# Mus musculus Protein KRI1 homolog (Kri1) [Q8VDQ9]

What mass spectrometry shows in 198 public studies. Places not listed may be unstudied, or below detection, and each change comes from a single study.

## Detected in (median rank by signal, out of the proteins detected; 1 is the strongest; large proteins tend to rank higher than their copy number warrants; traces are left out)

* Th17 cells  rank 870 of 6000 (1 study)
* N9 microglia  rank 1400 of 6300 (1 study)
* leukemia stem cells  rank 1500 of 6100 (2 studies, 500 to 2400)
* Th2 cells  rank 1800 of 7200 (2 studies, 750 to 2800)
* pluripotent stem cells  rank 1800 of 7000 (1 study)
* IMG microglial cells  rank 1900 of 7700 (2 studies, 1600 to 2100)
* MH22a cells  rank 1700 of 6300 (1 study)
* B cells  rank 1700 of 6000 (3 studies, 1600 to 2900)
* lymph node T cells  rank 1900 of 7000 (1 study)
* activated CD4+ T cells  rank 1600 of 4600 (2 studies, 1500 to 1600)
* CD8+ T cells  rank 1900 of 6600 (13 studies, middle half 1700 to 2900)
* pancreatic cancer cells  rank 2000 of 7100 (1 study)
* LLC cells  rank 1800 of 5500 (1 study)
* activated splenocytes  rank 1700 of 5000 (1 study)
* T cells  rank 2100 of 6800 (2 studies, 1500 to 2700)
* spermatogonia  rank 2000 of 5900 (2 studies, 1500 to 2500)
* spermatocytes  rank 2200 of 7000 (1 study)
* naive CD8+ T cells  rank 1800 of 4700 (2 studies, 1300 to 2200)
* colon epithelium (Mus musculus with Citrobacter rodentium)  rank 2200 of 6300 (1 study)
* pancreas  rank 2400 of 7900 (1 study)
* NSC-34 cells  rank 2200 of 6300 (1 study)
* induced regulatory T cells  rank 1700 of 3800 (1 study)
* hepatoma cells  rank 2700 of 8600 (1 study)
* BMA3.1A7 cells  rank 2100 of 5500 (1 study)
* J774A.1 cells  rank 2400 of 5900 (1 study)
* Ba/F3 cells  rank 2300 of 5700 (1 study)
* intestinal crypts  rank 2000 of 4100 (1 study)
* gastruloids  rank 2200 of 5000 (1 study)
* Hoxb8 progenitor cells  rank 2100 of 4800 (1 study)
* blood progenitor cells  rank 2800 of 8300 (1 study)
* embryo head  rank 2700 of 7400 (1 study)
* mammary tumor cells  rank 1700 of 2700 (1 study)
* NIH-3T3 cells  rank 2700 of 6800 (3 studies, 2600 to 4200)
* embryonic stem cells  rank 2300 of 5000 (21 studies, middle half 2100 to 2800)
* spleen B cells  rank 2600 of 5900 (2 studies, 2400 to 2700)
* ML-1 cells  rank 2800 of 7000 (1 study)
* naive CD4+ T cells  rank 2100 of 3800 (3 studies, 1700 to 2400)
* colon (Mus musculus with Citrobacter rodentium)  rank 2400 of 4700 (1 study)
* CD4+ T cells  rank 2900 of 7100 (7 studies, 1500 to 3700)
* Neuro-2a cells  rank 2900 of 6900 (3 studies, 2300 to 3000)
* cytotoxic T cells  rank 2900 of 6600 (5 studies, 2300 to 4000)
* RAW264.7 cells  rank 2500 of 4900 (3 studies, 1800 to 2700)
* spinal cord macrophages  rank 3300 of 8400 (1 study)
* bone marrow-derived macrophages  rank 2900 of 6300 (5 studies, 2300 to 4800)
* pancreatic cancer organoids  rank 2600 of 5100 (1 study)
* Y1 cells  rank 2100 of 3400 (1 study)
* fibroblasts  rank 3300 of 7900 (1 study)
* immortalized bone marrow-derived macrophages  rank 2700 of 5100 (3 studies, 2400 to 3400)
* B16 cells  rank 2800 of 5600 (1 study)
* blastocyst  rank 2500 of 4200 (1 study)
* CLU177 cells  rank 2500 of 4100 (1 study)
* lung fibroblasts  rank 3300 of 7100 (1 study)
* colon epithelial cells  rank 3200 of 6800 (3 studies, 1900 to 3800)
* preCFU-E bone marrow progenitors  rank 2600 of 4400 (1 study)
* anterior presomitic mesoderm  rank 3400 of 7500 (1 study)
* somites  rank 3400 of 7500 (1 study)
* osteoclasts  rank 2300 of 3400 (1 study)
* γδT17 cells  rank 3100 of 6100 (1 study)
* posterior presomitic mesoderm  rank 3500 of 7400 (1 study)
* bEnd.3 cells  rank 3000 of 5600 (1 study)
* primary myoblasts  rank 2900 of 5000 (2 studies, 2400 to 3400)
* small intestine epithelium  rank 2800 of 4900 (1 study)
* activated B cells  rank 3600 of 7800 (2 studies, 2500 to 4800)
* T-cell blasts  rank 2700 of 4100 (1 study)
* microglia  rank 3600 of 7400 (3 studies, 3300 to 4200)
* skin fibroblasts  rank 3100 of 5400 (1 study)
* preMegE bone marrow progenitors  rank 2700 of 4200 (1 study)
* peritoneal exudate cells  rank 2900 of 4700 (1 study)
* natural killer cells  rank 2900 of 4600 (1 study)
* neural stem cells  rank 3300 of 6000 (2 studies, 2200 to 4500)
* spleen  rank 3900 of 8400 (4 studies, 2400 to 5300)
* marginal zone B cells  rank 3100 of 4900 (1 study)
* splenic marginal zone B cells  rank 3100 of 4900 (1 study)
* LM3 cells  rank 3400 of 5800 (1 study)
* tenocytes  rank 3500 of 6200 (1 study)
* blood myeloid cells  rank 3400 of 6000 (1 study)
* CGR8 cells  rank 3500 of 6000 (1 study)
* embryonic fibroblasts  rank 3700 of 6700 (10 studies, middle half 3200 to 4300)
* intestinal organoids  rank 3000 of 4600 (1 study)
* testis  rank 4400 of 9600 (2 studies, 3300 to 5600)
* MEF cells  rank 3200 of 5100 (1 study)
* cortical astrocytes  rank 3700 of 6500 (1 study)
* MutuDC cells  rank 3700 of 6400 (1 study)
* immortalized macrophages  rank 3300 of 4900 (1 study)
* thymus  rank 4200 of 8000 (1 study)
* E0771 cells  rank 3700 of 6000 (1 study)
* hepatocytes  rank 4000 of 7100 (2 studies, 3700 to 4400)
* mIMCD3 cells  rank 3700 of 5400 (1 study)
* BV-2 cells  rank 3900 of 6200 (3 studies, 2200 to 4000)
* kidney  rank 4500 of 8300 (2 studies, 3100 to 6000)
* embryo  rank 3800 of 5700 (1 study)
* B16-F10 cells  rank 4300 of 7400 (1 study)
* liver  rank 4200 of 6900 (10 studies, middle half 3600 to 4900)
* muscle stem cells  rank 4300 of 6900 (1 study)
* head  rank 4000 of 5800 (1 study)
* cortical neurons  rank 4900 of 8600 (1 study)
* hematopoietic progenitor cells  rank 4300 of 6600 (1 study)
* striatum  rank 5100 of 8800 (1 study)
* Hepa 1-6 cells  rank 4900 of 7800 (1 study)
* peritoneal macrophages  rank 4600 of 6800 (1 study)
* C2C12 cells  rank 4800 of 7200 (1 study)
* ovary  rank 5200 of 7900 (1 study)
* brain  rank 6000 of 11000 (1 study)
* spinal cord stem cell cultures  rank 5300 of 7700 (1 study)

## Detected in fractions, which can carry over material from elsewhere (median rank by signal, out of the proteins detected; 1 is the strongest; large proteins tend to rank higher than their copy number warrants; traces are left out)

* pluripotent stem cells, chromatin  rank 660 of 5600 (1 study)
* embryonic stem cells, nucleus  rank 640 of 4900 (2 studies, 470 to 820)
* embryonic stem cells, nuclear extract  rank 650 of 3800 (1 study)
* embryonic stem cells, chromatin  rank 760 of 3500 (5 studies, 360 to 780)
* embryonic fibroblasts, chromatin gradient fraction 4  rank 570 of 1900 (1 study)
* forebrain excitatory neurons, nucleus  rank 620 of 2100 (1 study)
* bone marrow, cytoplasm  rank 1400 of 7300 (1 study)
* early differentiated embryonic stem cells, chromatin  rank 1100 of 4200 (1 study)
* C2C12 cells, nucleus  rank 1400 of 5800 (1 study)
* bone marrow, membranes  rank 2500 of 8500 (1 study)

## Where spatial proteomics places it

* nucleus, non-chromatin  E14TG2a cells

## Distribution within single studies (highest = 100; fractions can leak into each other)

* paw skin 100
* fractions of neural stem cells: nucleus 100, whole 54, cytosol 39

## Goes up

* 8-cell embryo vs 4-cell embryo, in mouse oocytes and preimplantation embryos: quantified only in 8-cell (n=3)
* LPS + IL-4 stimulation vs naive, in primary B cells from mouse lymph nodes, activated in culture: 2.3-fold (n=3)
* activated vs naive, in primary B cells from mouse lymph nodes: 2-fold (n=3)
* LPS and IL-4 (24 h) vs naive, in CD19+ B cells sorted from lymph nodes of adult C57BL/6 mice: 1.6-fold (n=3)
* anti-CD40 + IL-4 (40 h) vs naive, in B cells purified from lymph nodes of adult C57BL/6 mice: 1.8-fold (n=3)
* anti-IgM + anti-CD40 + IL-4 (40 h) vs naive, in B cells purified from lymph nodes of adult C57BL/6 mice: 1.7-fold (n=3)
* anti-IgM + IL-4 (40 h) vs naive, in B cells purified from lymph nodes of adult C57BL/6 mice: 1.6-fold (n=3)
* blastocyst vs full-grown oocyte, in blastocysts from C57BL/6J female x PWK/PhJ male mice, cultured in vitro from 8-cell embryos vs full-grown oocytes of C57BL/6J female mice: quantified only in Blastocyst (n=2)
* Candida albicans infection (5 days) vs PBS injection, in flow-sorted bone marrow neutrophils of adult mice: quantified only in C. albicans infected (n=3)
* wild-type C. rodentium-attached cells (6 dpi) vs uninfected, in EpCAM+ colonic epithelial cells sorted from distal colon of C57BL/6 mice: 1.9-fold (n=3)
* CRM12 C. rodentium-attached cells (6 dpi) vs uninfected, in EpCAM+ colonic epithelial cells sorted from distal colon of C57BL/6 mice: 1.9-fold (n=3)
* day 3 vs day 0 of reprogramming, wild-type, in mouse embryonic fibroblasts and early iPSC colonies during reprogramming with Yamanaka factors: 1.7-fold (n=3)
* day 3 vs day 0 of reprogramming, CYLD-deficient, in mouse embryonic fibroblasts and early iPSC colonies during reprogramming with Yamanaka factors: 1.7-fold (n=3)
* LPS (24 h) vs untreated, in MARCKS knockout cells, in immortalized mouse macrophages with CRISPR MARCKS knockout: 2.4-fold (n=3)
* wild-type Citrobacter rodentium infection vs uninfected, in intestinal epithelial cells isolated from the colon of mice: 2.5-fold (n=2)
* liver-specific Lonp1 knockout vs wild type, in liver of mice: 1.9-fold (n=3)
* Pkp2 conditional knockout vs control, in right ventricle of mice: 2.2-fold (n=5)

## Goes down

* C. rodentium-attached vs non-attached cells, wild-type infection at 6 dpi, in EpCAM+ colonic epithelial cells sorted from distal colon of C57BL/6 mice: 1.6-fold (n=3)
* C. rodentium-attached vs non-attached cells, CRM12 infection at 6 dpi, in EpCAM+ colonic epithelial cells sorted from distal colon of C57BL/6 mice: 1.4-fold (n=3)
* Beng50 vs untreated, wild-type cells, in cultured mouse cells with wild-type ZNG1: quantified only in WT untreated (n=4)
* oxaliplatin (25 uM, 48 h) vs vehicle, in cultured dorsal root ganglion explants of adult wild-type mice: quantified only in Vehicle (n=4)
* 2i + LIF medium vs serum + LIF medium, in chromatin purified by SPACE from 46C mouse embryonic stem cells: 1.7-fold (n=2)
* 120 h vs 0 h, in mouse embryonic stem cell-derived gastruloids: 1.7-fold (n=3)
* day 4 neutrophils vs day 0 progenitors, control cells, in neutrophils differentiated from mouse Hoxb8 cells for 4 days vs mouse Hoxb8 cell-derived progenitors, before differentiation: 2.5-fold (n=3)
* differentiated enterocyte-like state (Wnt inhibition with IWP-2) vs crypt-like state (Wnt stimulation with CHIR99021), in mini-gut organoids grown from mouse Lgr5+ intestinal stem cells in Matrigel: 4.1-fold (n=3)
* differentiated (Wnt inhibition, IWP-2) vs crypt-like (Wnt stimulation, CHIR99021), in mini-gut organoids grown in Matrigel from mouse Lgr5+ intestinal stem cells: 4.3-fold (n=3)
* Neisseria OMVs (50 µg/mL, 24 h) vs PBS, in mouse macrophages in culture: 1.7-fold (n=3)
* 24 h 2D culture of primary hepatocytes vs whole liver, in primary hepatocytes isolated from liver of adult male C57BL/6NTac mice and 2D-cultured vs liver of adult male C57BL/6NTac mice: 2.5-fold (n=8)
* round spermatids vs late diplotene spermatocytes, in sorted male germ cells from mouse testis: 2.3-fold (n=3)
* early diplotene vs late pachytene spermatocytes, in sorted male germ cells from mouse testis: 4.3-fold (n=3)
* cold (5 °C) vs thermoneutral (30 °C), 3 weeks, in subcutaneous white adipose tissue of male C57BL/6J mice: 1.8-fold (n=5)
* NHWD870 (4 mg/kg, 3 weeks) vs untreated, in testis of six-week-old male C57 mice: 1.3-fold (n=3)

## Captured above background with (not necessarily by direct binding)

* FUS pull-down vs control pull-down, in affinity pull-downs from cultured mouse cells: quantified only in FUS bait (n=4)
* TRF2 ChIP vs IgG ChIP, in ChIP pull-downs of crosslinked chromatin from mouse R1E embryonic stem cells: 3.3-fold (n=4)
* POLE3-TurboID pull-down vs control, in streptavidin pull-downs of biotinylated proteins from S-phase synchronized mouse NIH3T3 cells: quantified only in POLE3 (n=2)
* EED pull-down from wild-type vs Eed knockout cells, in anti-EED pull-downs from mouse trophoblast stem cells: 3.1-fold (n=3)

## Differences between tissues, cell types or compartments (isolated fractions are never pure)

* nucleus vs whole cell input, in mouse neural stem cells: 1.8-fold higher (n=4)
* nucleus vs cytosol, in mouse neural stem cells: 2.5-fold higher (n=4)

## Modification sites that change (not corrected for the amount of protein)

* S142 phosphorylation (Q8VDQ9): TNF vs untreated, both insulin-stimulated, in mouse 3T3-L1 adipocytes differentiated in culture: 2.1-fold higher (n=4)
* S142 phosphorylation (Q8VDQ9): 450 mOsm/l medium vs 350 mOsm/l control, both at 37 °C, in quiescent primary lung fibroblasts from mice, grown to confluence in culture: 1.5-fold lower (n=2)
* S177 and/or S178 phosphorylation (Q8VDQ9): JAK2 V617F vs wild-type JAK2, both untreated, in mouse Ba/F3 pro-B cells expressing JAK2: 1.5-fold higher (n=4)
* S177 and/or S178 phosphorylation (Q8VDQ9): EPO vs untreated, wild-type JAK2, in mouse Ba/F3 pro-B cells expressing JAK2: 1.8-fold higher (n=4)
* S178 and/or S182 phosphorylation (Q8VDQ9): 32 °C vs 37 °C, both in 350 mOsm/l medium, in quiescent primary lung fibroblasts from mice, grown to confluence in culture: 1.4-fold higher (n=2)
* S220 phosphorylation (Q8VDQ9): JAK2 V617F vs wild-type JAK2, both untreated, in mouse Ba/F3 pro-B cells expressing JAK2: quantified only in V617F untreated (n=4)
* S95 phosphorylation (Q8VDQ9): MEK inhibitor vs DMSO, in mouse Ba/F3 pro-B cells expressing JAK2 V617F: 3.4-fold lower (n=4)
* S96 phosphorylation (Q8VDQ9): MEK inhibitor vs DMSO, in mouse Ba/F3 pro-B cells expressing JAK2 V617F: 3.5-fold lower (n=4)
* S97 phosphorylation (Q8VDQ9): MEK inhibitor vs DMSO, in mouse Ba/F3 pro-B cells expressing JAK2 V617F: 3.5-fold lower (n=4)
* S99 phosphorylation (Q8VDQ9): MEK inhibitor vs DMSO, in mouse Ba/F3 pro-B cells expressing JAK2 V617F: 3.2-fold lower (n=4)